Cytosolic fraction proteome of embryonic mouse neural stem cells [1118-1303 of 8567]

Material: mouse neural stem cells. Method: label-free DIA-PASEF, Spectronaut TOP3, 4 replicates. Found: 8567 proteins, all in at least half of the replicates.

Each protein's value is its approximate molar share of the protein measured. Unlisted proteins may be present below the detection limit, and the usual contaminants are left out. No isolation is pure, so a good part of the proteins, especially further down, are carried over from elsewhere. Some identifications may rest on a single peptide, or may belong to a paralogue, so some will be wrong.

Tumor protein D54 (Tpd52l2): 160 ppm; Ribonuclease H2 subunit A (Rnaseh2a): 160 ppm, known location: nucleus; G-rich sequence factor 1 (Grsf1): 160 ppm, known location: mitochondrion; Succinate dehydrogenase [ubiquinone] flavoprotein subunit, mitochondrial (Sdha): 160 ppm, known location: mitochondrion; X-ray repair cross-complementing protein 6 (Xrcc6): 160 ppm, known location: nucleus and chromosome; TIP41-like protein (Tiprl): 160 ppm, known location: cytoplasm; Non-selective voltage-gated ion channel VDAC2 (Vdac2): 160 ppm, known location: mitochondrion and membrane; Microprocessor complex subunit DGCR8 (Dgcr8): 160 ppm, known location: nucleus and nucleolus; Transmembrane 4 L6 family member 4 (Tm4sf4): 160 ppm, known location: membrane; RNA-binding protein Musashi homolog 2 (Msi2): 160 ppm, known location: cytoplasm; Epidermal growth factor receptor substrate 15-like 1 (Eps15l1): 160 ppm, known location: cell membrane and nucleus; E3 ubiquitin-protein ligase RNF114 (Rnf114): 160 ppm, known location: cytoplasm and nucleus; Annexin A6 (Anxa6): 160 ppm, known location: cytoplasm and melanosome; CTP synthase 2 (Ctps2): 160 ppm; Pleiotrophin (Ptn): 160 ppm, known location: secreted; COP9 signalosome complex subunit 7b (Cops7b): 160 ppm, known location: cytoplasm and nucleus; DNA topoisomerase 1 (Top1): 160 ppm, known location: nucleus and nucleolus; Cholesin (Chlsn): 160 ppm, known location: secreted; DnaJ homolog subfamily C member 7 (Dnajc7): 160 ppm, known location: cytoplasm and nucleus; Ribosome biogenesis protein WDR12 (Wdr12): 160 ppm, known location: nucleus and nucleolus; U4/U6.U5 tri-snRNP-associated protein 1 (Sart1): 160 ppm, known location: nucleus; Protein DDI1 homolog 2 (Ddi2): 160 ppm, known location: cytoplasm and cytosol; Ras-related protein Rab-10 (Rab10): 160 ppm, known location: cytoplasmic vesicle membrane and Golgi; Isochorismatase domain-containing protein 1 (Isoc1): 160 ppm; Melanoma-associated antigen D1 (Maged1): 160 ppm, known location: nucleus and cytoplasm; 1-phosphatidylinositol 4,5-bisphosphate phosphodiesterase epsilon-1 (Plce1): 160 ppm, known location: cytoplasm and cytosol; NudC domain-containing protein 1 (Nudcd1): 160 ppm, known location: cytoplasm and nucleus.
Transcription initiation factor IIB (Gtf2b): 160 ppm, known location: nucleus and chromosome; Serine/threonine-protein phosphatase 2A 56 kDa regulatory subunit epsilon isoform (Ppp2r5e): 160 ppm, known location: cytoplasm; Electron transfer flavoprotein subunit alpha, mitochondrial (Etfa): 160 ppm, known location: mitochondrion; Coronin-1A (Coro1a): 160 ppm, known location: cytoplasm and cytoskeleton; DNA polymerase alpha catalytic subunit (Pola1): 160 ppm, known location: nucleus and cytoplasm; Exosome complex exonuclease RRP44 (Dis3): 160 ppm, known location: cytoplasm and nucleus; Protein transport protein Sec31A (Sec31a): 160 ppm, known location: cytoplasm and cytoplasmic vesicle; Splicing factor 3A subunit 2 (Sf3a2): 160 ppm, known location: nucleus; Kinesin-like protein KIF11 (Kif11): 160 ppm, known location: cytoplasm and cytoskeleton; Protein argonaute-1 (Ago1): 150 ppm, known location: cytoplasm and p-body; ATP-dependent RNA helicase DHX30 (Dhx30): 150 ppm, known location: cytoplasm and mitochondrion; 5'-3' exoribonuclease 2 (Xrn2): 150 ppm, known location: nucleus and nucleolus; Prefoldin subunit 1 (Pfdn1): 150 ppm; Cullin-4A (Cul4a): 150 ppm; Importin subunit alpha-3 (Kpna4): 150 ppm, known location: cytoplasm and nucleus; Acyl-protein thioesterase 2 (Lypla2): 150 ppm, known location: cytoplasm; AP-1 complex subunit mu-1 (Ap1m1): 150 ppm, known location: Golgi and cytoplasmic vesicle; Proteasome adapter and scaffold protein ECM29 (Ecpas): 150 ppm, known location: endoplasmic reticulum and endosome; Isoaspartyl peptidase/L-asparaginase (Asrgl1): 150 ppm, known location: cytoplasm; AT-rich interactive domain-containing protein 4B (Arid4b): 150 ppm, known location: nucleus; Ubiquitin-conjugating enzyme E2 R1 (Cdc34): 150 ppm, known location: cytoplasm and nucleus; STE20/SPS1-related proline-alanine-rich protein kinase (Stk39): 150 ppm, known location: cytoplasm and nucleus; Protein phosphatase 3 catalytic subunit alpha (Ppp3ca): 150 ppm, known location: cytoplasm and cell membrane; Ubiquitin recognition factor in ER-associated degradation protein 1 (Ufd1): 150 ppm, known location: nucleus and cytoplasm; U4/U6 small nuclear ribonucleoprotein Prp3 (Prpf3): 150 ppm, known location: nucleus; AP-2 complex subunit alpha-1 (Ap2a1): 150 ppm, known location: cell membrane and membrane; COP9 signalosome complex subunit 6 (Cops6): 150 ppm, known location: cytoplasm and nucleus.
Sorting nexin-2 (Snx2): 150 ppm, known location: early endosome membrane and cell projection; Protein phosphatase 1B (Ppm1b): 150 ppm, known location: cytoplasm and cytosol; Exosome RNA helicase MTR4 (Mtrex): 150 ppm, known location: nucleus and nucleoplasm; Histone deacetylase 2 (Hdac2): 150 ppm, known location: nucleus and cytoplasm; ADP-ribosylation factor-like protein 2-binding protein (Arl2bp): 150 ppm, known location: cytoplasm and mitochondrion; Coatomer subunit gamma-1 (Copg1): 150 ppm, known location: cytoplasm and cytosol; Sodium channel protein type 8 subunit alpha (Scn8a): 150 ppm, known location: cell membrane and cell projection; Methylthioribose-1-phosphate isomerase (Mri1): 150 ppm, known location: cytoplasm and nucleus; Lethal(2) giant larvae protein homolog 1 (Llgl1): 150 ppm, known location: early endosome membrane and Golgi; Ankyrin repeat domain-containing protein 17 (Ankrd17): 150 ppm, known location: cytoplasm and nucleus; Cleavage and polyadenylation specificity factor subunit 3 (Cpsf3): 150 ppm, known location: nucleus; Sodium/hydrogen exchanger 8 (Slc9a8): 150 ppm, known location: Golgi and endosome; EH domain-containing protein 1 (Ehd1): 150 ppm, known location: recycling endosome membrane and early endosome membrane; Acireductone dioxygenase (Adi1): 150 ppm, known location: cytoplasm and nucleus; Myosin-14 (Myh14): 150 ppm; Allograft inflammatory factor 1-like (Aif1l): 150 ppm, known location: cytoplasm and cytoskeleton; Protein enabled homolog (Enah): 150 ppm, known location: cytoplasm and cytoskeleton; Acetyl-CoA carboxylase 2 (Acacb): 150 ppm, known location: mitochondrion; U6 snRNA-associated Sm-like protein LSm2 (Lsm2): 150 ppm, known location: nucleus; Serine/threonine-protein phosphatase 2A catalytic subunit beta isoform (Ppp2cb): 150 ppm, known location: cytoplasm and nucleus; Disks large-associated protein 4 (Dlgap4): 150 ppm, known location: membrane; Leucine zipper transcription factor-like protein 1 (Lztfl1): 150 ppm, known location: cytoplasm; A-kinase anchor protein 12 (Akap12): 150 ppm, known location: cytoplasm and cytoskeleton; Catalase (Cat): 150 ppm, known location: peroxisome; Kinesin-like protein KIF21A (Kif21a): 150 ppm, known location: cytoplasm and cytoskeleton; Delta-aminolevulinic acid dehydratase (Alad): 150 ppm, known location: cytoplasm and cytosol; NAD(P)H-hydrate epimerase (Naxe): 150 ppm, known location: mitochondrion and secreted.
Succinate dehydrogenase [ubiquinone] iron-sulfur subunit, mitochondrial (Sdhb): 150 ppm, known location: mitochondrion; Adenosine deaminase (Ada): 150 ppm, known location: cell membrane and cell junction; Superoxide dismutase [Cu-Zn] (Sod1): 150 ppm, known location: cytoplasm and nucleus; 4-trimethylaminobutyraldehyde dehydrogenase (Aldh9a1): 150 ppm, known location: cytoplasm and cytosol; FAS-associated factor 1 (Faf1): 150 ppm, known location: nucleus; Ribosomal L1 domain-containing protein 1 (Rsl1d1): 150 ppm, known location: nucleus and nucleolus; CCA tRNA nucleotidyltransferase 1, mitochondrial (Trnt1): 150 ppm, known location: mitochondrion and cytoplasm; EF-hand domain-containing protein D2 (Efhd2): 150 ppm, known location: membrane raft; 17S U2 SnRNP complex component HTATSF1 (Htatsf1): 150 ppm, known location: nucleus and chromosome; Activator of 90 kDa heat shock protein ATPase homolog 2 (Ahsa2): 150 ppm; Arginine and glutamate-rich protein 1 (Arglu1): 150 ppm, known location: nucleus and chromosome; Ubiquitin-conjugating enzyme E2 G1 (Ube2g1): 150 ppm; Glycogenin-1 (Gyg1): 150 ppm, known location: cytoplasm and nucleus; Protein PRRC2A (Prrc2a): 140 ppm, known location: cytoplasm and nucleus; (E3-independent) E2 ubiquitin-conjugating enzyme UBE2O (Ube2o): 140 ppm, known location: cytoplasm and nucleus; U5 small nuclear ribonucleoprotein 40 kDa protein (Snrnp40): 140 ppm, known location: nucleus; DNA primase large subunit (Prim2): 140 ppm; SRSF protein kinase 2 (Srpk2): 140 ppm, known location: cytoplasm and nucleus; 5'(3')-deoxyribonucleotidase, cytosolic type (Nt5c): 140 ppm, known location: cytoplasm; Peroxisomal multifunctional enzyme type 2 (Hsd17b4): 140 ppm, known location: peroxisome; Uroporphyrinogen decarboxylase (Urod): 140 ppm, known location: cytoplasm and cytosol; Asparagine synthetase [glutamine-hydrolyzing] (Asns): 140 ppm; Integrin beta-1-binding protein 1 (Itgb1bp1): 140 ppm, known location: nucleus and cytoplasm; Tyrosine-protein phosphatase non-receptor type 11 (Ptpn11): 140 ppm, known location: cytoplasm; Serine/threonine-protein phosphatase 5 (Ppp5c): 140 ppm, known location: nucleus and cytoplasm; RNA-binding protein FXR2 (Fxr2): 140 ppm, known location: cytoplasm and cytoplasmic ribonucleoprotein granule; F-box/WD repeat-containing protein 8 (Fbxw8): 140 ppm, known location: cytoplasm and perinuclear region.
Cysteine sulfinic acid decarboxylase (Csad): 140 ppm; Ran-binding protein 9 (Ranbp9): 140 ppm, known location: cytoplasm and cell membrane; ELAV-like protein 4 (Elavl4): 140 ppm, known location: cytoplasm and perikaryon; Importin subunit alpha-5 (Kpna1): 140 ppm, known location: cytoplasm and nucleus; Tumor susceptibility gene 101 protein (Tsg101): 140 ppm, known location: cytoplasm and early endosome membrane; General transcription factor IIF subunit 1 (Gtf2f1): 140 ppm, known location: nucleus; Coronin-1B (Coro1b): 140 ppm, known location: cytoplasm and cytoskeleton; Lon protease homolog, mitochondrial (Lonp1): 140 ppm, known location: mitochondrion; Rabankyrin-5 (Ankfy1): 140 ppm, known location: cytoplasm and endosome membrane; Craniofacial development protein 1 (Cfdp1): 140 ppm, known location: chromosome and centromere; La-related protein 4 (Larp4): 140 ppm, known location: cytoplasm and stress granule; Protein transport protein Sec23B (Sec23b): 140 ppm, known location: cytoplasmic vesicle and copii-coated vesicle membrane; ATP synthase F(1) complex subunit delta, mitochondrial (Atp5f1d): 140 ppm, known location: mitochondrion; Guanine nucleotide-binding protein G(o) subunit alpha (Gnao1): 140 ppm, known location: cell membrane and membrane; Ubiquitin-fold modifier 1 (Ufm1): 140 ppm, known location: nucleus and cytoplasm; Catenin alpha-1 (Ctnna1): 140 ppm, known location: cytoplasm and cytoskeleton; Hippocalcin-like protein 1 (Hpcal1): 140 ppm, known location: membrane; Cytochrome b-c1 complex subunit Rieske, mitochondrial (Uqcrfs1): 140 ppm, known location: mitochondrion; Glutathione S-transferase LANCL1 (Lancl1): 140 ppm, known location: cytoplasm and cell membrane; Putative E3 ubiquitin-protein ligase UBR7 (Ubr7): 140 ppm; Cleavage stimulation factor subunit 2 (Cstf2): 140 ppm, known location: nucleus; DAZ-associated protein 1 (Dazap1): 140 ppm, known location: cytoplasm and nucleus; PHD finger protein 21B (Phf21b): 140 ppm; Ciliary neurotrophic factor receptor subunit alpha (Cntfr): 140 ppm, known location: cell membrane; Splicing factor 3B subunit 6 (Sf3b6): 140 ppm, known location: nucleus; Tropomodulin-3 (Tmod3): 140 ppm, known location: cytoplasm and cytoskeleton; Serine/threonine-protein kinase DCLK1 (Dclk1): 140 ppm.
Hexokinase-2 (Hk2): 140 ppm, known location: mitochondrion and cytoplasm; Spermatogenesis-associated serine-rich protein 2 (Spats2): 140 ppm, known location: cytoplasm; Glyoxylate reductase/hydroxypyruvate reductase (Grhpr): 140 ppm; O-phosphoseryl-tRNA(Sec) selenium transferase (Sepsecs): 140 ppm, known location: cytoplasm; Pre-rRNA-processing protein TSR1 homolog (Tsr1): 140 ppm, known location: nucleus and nucleolus; Ras-related protein Rab-1A (Rab1a): 140 ppm, known location: Golgi and endoplasmic reticulum; Cell division cycle and apoptosis regulator protein 1 (Ccar1): 140 ppm, known location: cytoplasm and perinuclear region; Aminopeptidase B (Rnpep): 140 ppm, known location: secreted; Mannose-6-phosphate isomerase (Mpi): 140 ppm, known location: cytoplasm; E3 ubiquitin-protein ligase UBR4 (Ubr4): 140 ppm, known location: cytoplasm and cytoskeleton; Dystonin (Dst): 140 ppm, known location: cytoplasm and cytoskeleton; ER membrane protein complex subunit 8 (Emc8): 140 ppm, known location: endoplasmic reticulum; Growth factor receptor-bound protein 10 (Grb10): 140 ppm, known location: cytoplasm; Large ribosomal subunit protein bL12m (Mrpl12): 140 ppm, known location: mitochondrion; Trifunctional enzyme subunit beta, mitochondrial (Hadhb): 140 ppm, known location: mitochondrion and endoplasmic reticulum; Carbonic anhydrase 2 (Ca2): 140 ppm, known location: cytoplasm and cell membrane; Formin-binding protein 1-like (Fnbp1l): 140 ppm, known location: cytoplasm and cytoskeleton; Ubiquitin-associated protein 2 (Ubap2): 140 ppm, known location: nucleus and chromosome; DNA replication complex GINS protein SLD5 (Gins4): 140 ppm, known location: nucleus and chromosome; Translin-associated protein X (Tsnax): 140 ppm, known location: cytoplasm and perinuclear region; Methyltransferase-like 26 (Mettl26): 140 ppm; Tubulin-specific chaperone D (Tbcd): 140 ppm, known location: cell junction and tight junction; Zyxin (Zyx): 140 ppm, known location: cytoplasm and cytoskeleton; Ras-related protein Rab-11B (Rab11b): 140 ppm, known location: recycling endosome membrane and cytoplasmic vesicle; Guanine nucleotide-binding protein G(i) subunit alpha-3 (Gnai3): 130 ppm, known location: cytoplasm and cell membrane; ELAV-like protein 3 (Elavl3): 130 ppm; Dynactin subunit 4 (Dctn4): 130 ppm, known location: cytoplasm and cytoskeleton.
Tetratricopeptide repeat protein 5 (Ttc5): 130 ppm, known location: nucleus and cytoplasm; Coxsackievirus and adenovirus receptor homolog (Cxadr): 130 ppm, known location: cell membrane and basolateral cell membrane; Beta-catenin-like protein 1 (Ctnnbl1): 130 ppm, known location: nucleus; Serine/threonine-protein kinase SIK3 (Sik3): 130 ppm, known location: cytoplasm; Guanine nucleotide-binding protein G(I)/G(S)/G(T) subunit beta-1 (Gnb1): 130 ppm; U2 small nuclear ribonucleoprotein B'' (Snrpb2): 130 ppm, known location: nucleus; Protein LSM14 homolog B (Lsm14b): 130 ppm, known location: cytoplasm and cytoplasmic ribonucleoprotein granule; Adipose-secreted signaling protein (Adissp): 130 ppm, known location: secreted; SRSF protein kinase 1 (Srpk1): 130 ppm, known location: cytoplasm and nucleus; Eukaryotic translation elongation factor 1 epsilon-1 (Eef1e1): 130 ppm, known location: cytoplasm and nucleus; Serine/threonine-protein phosphatase 4 regulatory subunit 1 (Ppp4r1): 130 ppm; Isocitrate dehydrogenase [NAD] subunit alpha, mitochondrial (Idh3a): 130 ppm, known location: mitochondrion; Intersectin-1 (Itsn1): 130 ppm, known location: endomembrane system and synapse; Pseudouridylate synthase 1 homolog (Pus1): 130 ppm, known location: nucleus and cytoplasm; Putative adenosylhomocysteinase 3 (Ahcyl2): 130 ppm, known location: cytoplasm and microsome; Protein SDA1 homolog (Sdad1): 130 ppm, known location: nucleus and nucleolus; Dedicator of cytokinesis protein 5 (Dock5): 130 ppm, known location: cytoplasm and cell membrane; ELAV-like protein 2 (Elavl2): 130 ppm; Nucleolar and spindle-associated protein 1 (Nusap1): 130 ppm, known location: cytoplasm and nucleus; Rho guanine nucleotide exchange factor 2 (Arhgef2): 130 ppm, known location: cytoplasm and cytoskeleton; DCN1-like protein 1 (Dcun1d1): 130 ppm, known location: nucleus and cytoplasm; Magnesium-dependent phosphatase 1 (Mdp1): 130 ppm; Beta-centractin (Actr1b): 130 ppm, known location: cytoplasm and cytoskeleton; SPARC-related modular calcium-binding protein 1 (Smoc1): 130 ppm, known location: secreted and extracellular space.